# Plasma anionic metabolites in high-fat-diet versus normal-diet C57BL/6 mice

C57BL/6 mice were fed a high-fat diet or a normal diet for two months, and their plasma was profiled by capillary electrophoresis time-of-flight mass spectrometry for anionic metabolites. High-fat diets raise fatty acid oxidation and ketone body production. Purified high-fat diets also differ from standard chow in fibre and plant content.

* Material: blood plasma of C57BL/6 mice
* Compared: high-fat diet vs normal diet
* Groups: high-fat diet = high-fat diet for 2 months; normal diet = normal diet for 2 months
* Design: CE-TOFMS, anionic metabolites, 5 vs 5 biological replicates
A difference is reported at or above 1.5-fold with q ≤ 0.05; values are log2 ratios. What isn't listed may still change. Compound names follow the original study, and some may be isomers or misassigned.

Of 59 compounds tested, 9 were higher and 3 lower in “high-fat diet” than in “normal diet”.

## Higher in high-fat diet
Name	Log2 ratio	Same direction in
3-Hydroxybutyric acid	+1.3	5/5
trans-Aconitic acid	+1.1	5/5
2-Hydroxyisobutyric acid	+1.1	5/5
2-Hydroxybutyric acid	+1.0	5/5
S-Sulfocysteine	+0.8	5/5
Mucic acid	+0.7	5/5
Isethionic acid	+0.6	5/5
3-Hydroxy-3-methylglutaric acid	+0.6	5/5

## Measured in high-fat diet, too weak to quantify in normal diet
Name	Replicates detected
Tartaric acid	5/5

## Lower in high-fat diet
Molecule	Log2 ratio	Same direction in
Indoxyl sulfate	-1.7	5/5
Phenaceturic acid	-1.5	5/5

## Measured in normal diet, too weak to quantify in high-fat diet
Metabolite	Replicates detected
Hippuric acid	5/5

The ketone body 3-hydroxybutyrate and 2-hydroxybutyrate, a marker of altered redox and amino acid catabolism, are higher with the high-fat diet. Hippurate and phenaceturate, glycine conjugates of gut-microbial aromatic acids (benzoate, largely from plant polyphenols, and phenylacetate), fall, and hippurate was not detected on the high-fat diet. This likely reflects the lack of plant material in a purified diet rather than fat itself.